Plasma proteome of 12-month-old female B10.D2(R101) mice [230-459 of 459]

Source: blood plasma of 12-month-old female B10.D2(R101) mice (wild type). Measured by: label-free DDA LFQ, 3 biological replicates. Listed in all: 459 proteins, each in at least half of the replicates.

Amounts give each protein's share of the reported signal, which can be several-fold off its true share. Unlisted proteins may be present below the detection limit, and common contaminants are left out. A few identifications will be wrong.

• A0A0D5ZY64 – IgE L chain kappa | 49 ppm
• Tkt – Transketolase | 49 ppm
• Vcam1 – Vascular cell adhesion protein 1 | 48 ppm
• IgG1 – Ig kappa chain V-II region 26-10 | 48 ppm
• Ckm – Creatine kinase M-type | 48 ppm
• Ighv1-39 – Immunoglobulin heavy variable 1-39 | 47 ppm
• Clec3b – Tetranectin | 47 ppm
• Ighv3-6 – Ig heavy chain V region 3-6 | 47 ppm
• P01648 – Ig kappa chain V-V region HP 91A3 | 46 ppm
• Ighv8-12 – Immunoglobulin heavy variable V8-12 | 46 ppm
• Habp2 – Factor VII-activating protease | 45 ppm
• Ighv6-6 – Immunoglobulin heavy variable 6-6 | 44 ppm
• Prdx2 – Peroxiredoxin-2 | 44 ppm
• Hydin – Hydrocephalus-inducing protein | 43 ppm
• Pros1 – Vitamin K-dependent protein S | 43 ppm
• Mst1 – Hepatocyte growth factor-like protein | 43 ppm
• Ighv5-12 – Immunoglobulin heavy variable 5-12 | 42 ppm
• A0A0M3SU23 – B2 18-5 monoclonal anti-human butyrylcholinesterase (BChE) heavy chain variable region | 42 ppm
• Dbi – Acyl-CoA-binding protein | 41 ppm
• Scgb1b2 – ABPA2 | 41 ppm
• Actg1 – Gamma actin-like protein | 41 ppm
• Psap – Prosaposin | 40 ppm
• LOC100046793 – LOC100046793 protein | 39 ppm
• Ighv2-3 – IgM heavy chain variable region | 39 ppm
• Ighv13-2 – Immunoglobulin heavy variable 13-2 | 39 ppm
• X5J4Q3 – IgM heavy chain VDJ region | 39 ppm
• Igkv6-32 – Immunoglobulin kappa variable 6-32 | 38 ppm
• Ighv1-76 – Immunoglobulin heavy variable 1-76 | 37 ppm
• Igkv2-112 – Ig kappa chain V-II region MOPC 511 | 37 ppm
• Igkv8-19 – Immunoglobulin kappa variable 8-19 | 37 ppm
• Ldha – L-lactate dehydrogenase A chain | 36 ppm
• LC – MAb 31C6 light chain | 36 ppm
• Lbp – Lipopolysaccharide-binding protein | 36 ppm
• Igkv3-10 – Ig kappa chain V-III region ABPC 22/PC 9245 | 36 ppm
• Igkv8-30 – ENSMUSG00000076577 protein | 36 ppm
• Man1a1 – Mannosyl-oligosaccharide 1,2-alpha-mannosidase IA | 36 ppm
• P03977 – Ig kappa chain V-III region 50S10.1 | 34 ppm
• Apoc4 – Apolipoprotein C-IV | 34 ppm
• Sod3 – Extracellular superoxide dismutase [Cu-Zn] | 33 ppm
• Bpifa2 – BPI fold-containing family A member 2 | 33 ppm
• Vwf – von Willebrand factor | 33 ppm
• Igkv8-28 – Immunoglobulin kappa variable 8-28 | 32 ppm
• Scg2 – Secretogranin-2 | 32 ppm
• Pla2g7 – Platelet-activating factor acetylhydrolase | 32 ppm
• P84750 – Ig kappa chain V region Mem5 | 32 ppm
• P01671 – Ig kappa chain V-III region PC 7175 | 31 ppm
• Ighv1-47 – Immunoglobulin heavy variable 1-47 | 30 ppm
• Psma5 – Proteasome subunit alpha type-5 | 30 ppm
• Ighv2-5 – Immunoglobulin heavy variable 2-5 | 30 ppm
• U5LP42 – Anti-H5N1 hemagglutinin monoclonal anitbody H5M9 heavy chain | 29 ppm
• H2-D1 – H-2 class I histocompatibility antigen, D-B alpha chain | 28 ppm
• Ighv1-12 – Immunoglobulin heavy variable V1-12 | 28 ppm
• Flt4 – Vascular endothelial growth factor receptor 3 | 28 ppm
• F9 – Coagulation factor IX | 27 ppm
• Igkv6-17 – Immunoglobulin kappa variable 6-17 | 27 ppm
• Tfrc – Transferrin receptor protein 1 | 27 ppm
• H2-Q4 – Histocompatibility 2, Q region locus 4 | 27 ppm
• Cst6 – Cystatin E/M | 26 ppm
• Ighv1-20 – Immunoglobulin heavy variable V1-20 | 26 ppm
• Spp2 – Secreted phosphoprotein 24 | 26 ppm
• Igkv12-38 – Immunoglobulin kappa chain variable 12-38 | 26 ppm
• Ppia – Peptidyl-prolyl cis-trans isomerase A | 26 ppm
• Ace – Angiotensin-converting enzyme | 25 ppm
• IGHVDJ – Ig heavy chain V region 102 | 25 ppm
• Gm1553 – Lacrein | 25 ppm
• Col1a1 – Collagen alpha-1(I) chain | 24 ppm
• Krtdap – Keratinocyte differentiation-associated protein | 24 ppm
• Ces2e – Pyrethroid hydrolase Ces2e | 24 ppm
• Iglv3 – Immunoglobulin lambda variable 3 | 24 ppm
• Ywhaz – 14-3-3 protein zeta/delta | 23 ppm
• A2m – Alpha-2-macroglobulin-P | 23 ppm
• Ighg/Ighg2a – Ig gamma-2A chain C region, A allele | 22 ppm
• Iglc3 – Ig lambda-3 chain C region | 21 ppm
• Glycam1 – Glycosylation-dependent cell adhesion molecule 1 | 21 ppm
• Ighv14-4 – Immunoglobulin heavy variable 14-4 | 21 ppm
• Ighv10-3 – Immunoglobulin heavy variable V10-3 | 20 ppm
• Albfm1 – Albumin superfamily member 1 | 20 ppm
• Ighv8-8 – Immunoglobulin heavy variable 8-8 | 20 ppm
• Tubb4b/Tubb4a – Tubulin beta-4B chain | 20 ppm
• Mdh1 – Malate dehydrogenase, cytoplasmic | 20 ppm
• Tuba1b – Tubulin alpha-1B chain | 19 ppm
• Fabp5 – Fatty acid-binding protein 5 | 19 ppm
• F7 – Coagulation factor VII | 19 ppm
• Ccl8 – C-C motif chemokine 8 | 18 ppm
• Pvalb – Parvalbumin alpha | 18 ppm
• Apof – Apolipoprotein F | 18 ppm
• Cd44 – CD44 antigen | 18 ppm
• Cfhr1 – Complement factor H-related 1 | 18 ppm
• Igkv5-37 – Immunoglobulin kappa variable 5-37 | 18 ppm
• Psma7 – Proteasome subunit alpha type-7 | 17 ppm
• Ighv1-42 – Immunoglobulin heavy variable V1-42 | 17 ppm
• H4c1 – Histone H4 | 17 ppm
• Me1 – NADP-dependent malic enzyme | 17 ppm
• Cst3 – Cystatin-C | 17 ppm
• Sfn – 14-3-3 protein sigma | 16 ppm
• Ca1 – Carbonic anhydrase 1 | 15 ppm
• Sod1 – Superoxide dismutase [Cu-Zn] | 15 ppm
• Prg4 – Proteoglycan 4 | 15 ppm
• Psma6 – Proteasome subunit alpha type-6 | 15 ppm
• Aldh3a1 – Aldehyde dehydrogenase, dimeric NADP-preferring | 15 ppm
• Eno1 – Alpha-enolase | 15 ppm
• Sell – L-selectin | 15 ppm
• Lyz2 – Lysozyme C-2 | 15 ppm
• Igkv4-86 – Ig kappa chain V-VI region SAPC 10 | 15 ppm
• Vcl – Vinculin | 15 ppm
• Igkv3-1 – Immunoglobulin kappa variable 3-1 | 14 ppm
• Grn – Granulins | 14 ppm
• Ctss – Cathepsin S | 14 ppm
• Igkv11-125 – Ig kappa chain V-V region J606 | 14 ppm
• Pfn1 – Profilin-1 | 13 ppm
• Col1a2 – Collagen alpha-2(I) chain | 13 ppm
• Sparcl1 – SPARC-like protein 1 | 13 ppm
• Ighv11-2 – Immunoglobulin heavy variable V11-2 | 13 ppm
• Man2b1 – Lysosomal alpha-mannosidase | 12 ppm
• Pigr – Polymeric immunoglobulin receptor | 12 ppm
• P01634 – Ig kappa chain V-V region MOPC 21 | 12 ppm
• Ighv2-2 – IgA heavy chain VDJ region | 12 ppm
• Thbs4 – Thrombospondin-4 | 12 ppm
• Igkv8-24 – Immunoglobulin kappa chain variable 8-24 | 11 ppm
• Psmb1 – Proteasome subunit beta type-1 | 11 ppm
• Psma2 – Proteasome subunit alpha type-2 | 11 ppm
• Amy2a5 – Pancreatic alpha-amylase 2a5 | 11 ppm
• Serpina3c – Serine protease inhibitor A3C | 11 ppm
• Xdh – Xanthine dehydrogenase/oxidase | 11 ppm
• Jup – Junction plakoglobin | 11 ppm
• Hspa8 – Heat shock cognate 71 kDa protein | 10 ppm
• Igfbp4 – Insulin-like growth factor-binding protein 4 | 9.9 ppm
• Psmb4 – Proteasome subunit beta type-4 | 9.7 ppm
• Ctse – Cathepsin E | 9.5 ppm
• Psmb3 – Proteasome subunit beta type-3 | 9.4 ppm
• Prdx6 – Peroxiredoxin-6 | 9.3 ppm
• Tmsb4x – Thymosin beta-4 | 9 ppm
• X5J4N6 – IgM heavy chain VDJ region | 8.9 ppm
• Cela3b – Chymotrypsin-like elastase family member 3B | 8.9 ppm
• Dpep2 – Dipeptidase 2 | 8.7 ppm
• Olfm1 – Noelin | 8.6 ppm
• Ighv1-53 – Ig heavy chain V region VH558 B4 | 8.5 ppm
• Tfpi – Tissue factor pathway inhibitor | 8.4 ppm
• Taldo1 – Transaldolase | 8.4 ppm
• Nme2/Nme1 – Nucleoside diphosphate kinase B | 8.3 ppm
• Gp5 – Platelet glycoprotein V | 8 ppm
• Icam1 – Intercellular adhesion molecule 1 | 7.8 ppm
• Ppic – Peptidyl-prolyl cis-trans isomerase C | 7.8 ppm
• Psmb2 – Proteasome subunit beta type-2 | 7.6 ppm
• Igfbp3 – Insulin-like growth factor-binding protein 3 | 7.6 ppm
• Pcyox1 – Prenylcysteine oxidase 1 | 7.5 ppm
• Lipc – Hepatic triacylglycerol lipase | 7.4 ppm
• Scgb1a1 – Uteroglobin | 7.4 ppm
• Q53VQ0 – VH region | 7.4 ppm
• Tln1 – Talin-1 | 7.4 ppm
• Colec11 – Collectin-11 | 7.3 ppm
• Pgk1 – Phosphoglycerate kinase 1 | 7.2 ppm
• Eef1a1/Eef1a2 – Elongation factor 1-alpha 1 | 7 ppm
• Clec11a – C-type lectin domain family 11 member A | 6.8 ppm
• Q5R3X8 – CH2-domain | 6.8 ppm
• Tnc – Tenascin | 6.8 ppm
• Lap3 – Cytosol aminopeptidase | 6.7 ppm
• Blmh – Bleomycin hydrolase | 6.6 ppm
• Cycs – Cytochrome c, somatic | 6.6 ppm
• Igkv7-33 – Ig kappa chain V-I region S107A | 6.6 ppm
• Tpi1 – Triosephosphate isomerase | 6.5 ppm
• Npepps – Puromycin-sensitive aminopeptidase | 6.5 ppm
• Ighv1-58 – Immunoglobulin heavy variable 1-58 | 6.4 ppm
• Prdx1 – Peroxiredoxin-1 | 6.3 ppm
• A2NMA2 – Anti-carcinoma embryonic antigen heavy chain variable region | 6.2 ppm
• Psma1 – Proteasome subunit alpha type-1 | 6.2 ppm
• IgVH – Ig heavy chain V region 1-62-3 | 6.1 ppm
• Vars1 – Valine--tRNA ligase | 6 ppm
• Cfl1 – Cofilin-1 | 5.9 ppm
• Cela1 – Chymotrypsin-like elastase family member 1 | 5.7 ppm
• Napsa – Napsin-A | 5.7 ppm
• Actr3 – Actin-related protein 3 | 5.5 ppm
• Ighv1-61 – Ig heavy chain V region 3 | 5.4 ppm
• Gpi – Glucose-6-phosphate isomerase | 5.3 ppm
• Ctsz – Cathepsin Z | 5.2 ppm
• Il18bp – Interleukin-18-binding protein | 4.9 ppm
• Mmp2 – 72 kDa type IV collagenase | 4.9 ppm
• Ggh – Gamma-glutamyl hydrolase | 4.9 ppm
• Ighv9-4 – Immunoglobulin heavy variable 9-4 | 4.9 ppm
• Ighv7-4 – Immunoglobulin heavy variable 7-4 | 4.7 ppm
• S100a9 – Protein S100-A9 | 4.5 ppm
• Ifnar2 – Interferon alpha/beta receptor 2 | 4.4 ppm
• env – MLV-related proviral Env polyprotein | 4.4 ppm
• P01798 – Ig heavy chain V-III region E109 | 4.4 ppm
• Scgb2b24 – Secretoglobin family 2B member 24 | 4.4 ppm
• Cilp2 – Cartilage intermediate layer protein 2 | 4.2 ppm
• F11 – Coagulation factor XI | 4.2 ppm
• Gsta4 – Glutathione S-transferase A4 | 4.1 ppm
• Acta1/Actc1 – Actin, alpha skeletal muscle | 4.1 ppm
• Ak1 – Adenylate kinase isoenzyme 1 | 4 ppm
• Fabp4 – Fatty acid-binding protein, adipocyte | 4 ppm
• Rnase4 – Ribonuclease 4 | 3.9 ppm
• Myh9 – Myosin-9 | 3.8 ppm
• Ighv1-5 – Immunoglobulin heavy variable V1-5 | 3.6 ppm
• Ighv5-9 – Immunoglobulin heavy variable 5-9 | 3.5 ppm
• Ubc – Ubiquitin-60S ribosomal protein L40 | 3.4 ppm
• Ighv8-13 – Immunoglobulin heavy variable 8-13 | 3.4 ppm
• Fgl1 – Fibrinogen-like protein 1 | 3 ppm
• Saa1 – Serum amyloid A-1 protein | 2.9 ppm
• Fbln5 – Fibulin-5 | 2.9 ppm
• Ctrb1 – Chymotrypsinogen B | 2.8 ppm
• Psma4 – Proteasome subunit alpha type-4 | 2.8 ppm
• Ighv1-43 – Immunoglobulin heavy variable V1-43 | 2.7 ppm
• Retnla – Resistin-like alpha | 2.7 ppm
• Lamb2 – Laminin subunit beta-2 | 2.7 ppm
• Ctbs – Di-N-acetylchitobiase | 2.6 ppm
• Msn – Moesin | 2.6 ppm
• Afp – Alpha-fetoprotein | 2.5 ppm
• Adgre5 – Adhesion G protein-coupled receptor E5 | 2.5 ppm
• Avp/Oxt – Vasopressin-neurophysin 2-copeptin | 2.4 ppm
• Cap1 – Adenylyl cyclase-associated protein 1 | 2.2 ppm
• Adgrf5 – Adhesion G protein-coupled receptor F5 | 2.1 ppm
• Pgam2 – Phosphoglycerate mutase 2 | 1.9 ppm
• Gstm1 – Glutathione S-transferase Mu 1 | 1.8 ppm
• Eno3 – Beta-enolase | 1.8 ppm
• Ptprg – Receptor-type tyrosine-protein phosphatase gamma | 1.6 ppm
• Pdgfra – Platelet-derived growth factor receptor alpha | 1.5 ppm
• Plek – Pleckstrin | 1.4 ppm
• P4hb – Protein disulfide-isomerase | 1.3 ppm
• Vasn – Vasorin | 1.1 ppm
• Gda – Guanine deaminase | 0.99 ppm
• Anpep – Aminopeptidase N | 0.98 ppm
• Ywhag – 14-3-3 protein gamma | 0.92 ppm
• Gdi1 – Rab GDP dissociation inhibitor alpha | 0.69 ppm
• Coro1a – Coronin-1A | 0.56 ppm
• Hsp90b1 – Endoplasmin | 0.43 ppm
• Psme1 – Proteasome activator complex subunit 1 | 0.34 ppm
• Pm20d1 – N-fatty-acyl-amino acid synthase/hydrolase PM20D1 | 0.23 ppm
• Mup20 – Major urinary protein 20 | 0.11 ppm
• Cd93 – Complement component C1q receptor | 0.091 ppm